Pseudomonas aeruginosa PA14_64500 (Putative transcriptional regulator)

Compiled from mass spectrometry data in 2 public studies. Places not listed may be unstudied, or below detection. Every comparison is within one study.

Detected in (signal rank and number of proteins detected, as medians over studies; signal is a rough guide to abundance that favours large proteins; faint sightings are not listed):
- pellicle biofilm [#530 of 1800 (1 study)]
- cultured cells [#2000 of 3300 (2 studies, 1300 to 2600)]

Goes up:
- nutrient-replete growth vs 48 h nitrogen starvation — Pseudomonas aeruginosa UCBPP-PA14 cells in MOPS minimal medium — 1.9× (n=4)